# Danio rerio mbpa Myelin basic protein

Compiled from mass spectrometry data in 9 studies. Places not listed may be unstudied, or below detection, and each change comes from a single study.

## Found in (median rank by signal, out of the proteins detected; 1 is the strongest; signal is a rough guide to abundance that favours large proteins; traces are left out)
- medulla oblongata	rank 6 of 580 (1 study)
- tectum and habenula	rank 9 of 720 (1 study)
- telencephalon	rank 23 of 420 (2 studies, 10 to 36)
- larva	rank 1400 of 6000 (1 study)
- eye	rank 860 of 1700 (2 studies, 160 to 1600)
- atrium	rank 2000 of 5300 (1 study)
- larval trunk	rank 2600 of 5700 (1 study)
- embryo	rank 4200 of 7700 (1 study)

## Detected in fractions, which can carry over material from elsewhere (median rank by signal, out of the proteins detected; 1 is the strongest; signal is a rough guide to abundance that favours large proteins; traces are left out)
- brain, myelin	rank 1 of 480 (1 study)